Title: Glycine max Peptidase A1 domain-containing protein (LOC100775446)

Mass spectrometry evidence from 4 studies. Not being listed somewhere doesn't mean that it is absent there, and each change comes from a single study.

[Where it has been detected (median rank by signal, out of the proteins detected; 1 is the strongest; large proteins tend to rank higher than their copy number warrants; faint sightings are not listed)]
* radicle [#450 of 3100 (1 study)]
* leaf [#1600 of 7200 (1 study)]
* root [#2700 of 5500 (1 study)]
* alternative protein food [#3000 of 4300 (1 study)]

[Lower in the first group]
* flooding (2 days) vs non-flooded, in mutant line, in roots including hypocotyl of 4-day-old soybean seedlings, flooding-tolerant mutant line: 2.1× (n=3)